## metG (Methionine--tRNA ligase) in Clostridioides difficile [Q181D9]

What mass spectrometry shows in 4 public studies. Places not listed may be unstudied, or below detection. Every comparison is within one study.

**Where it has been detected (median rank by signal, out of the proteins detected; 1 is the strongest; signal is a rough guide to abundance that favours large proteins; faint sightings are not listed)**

spores; rank 71 of 1100 (1 study)
cultured cells (Clostridioides difficile with Agathobacter rectalis); rank 250 of 1700 (1 study)
cultured cells; rank 260 of 1600 (3 studies, 260 to 470)

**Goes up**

co-culture with Agathobacter rectalis vs mono-culture [Clostridioides difficile 630 grown anaerobically in mGAM medium]: 2.1× (n=4)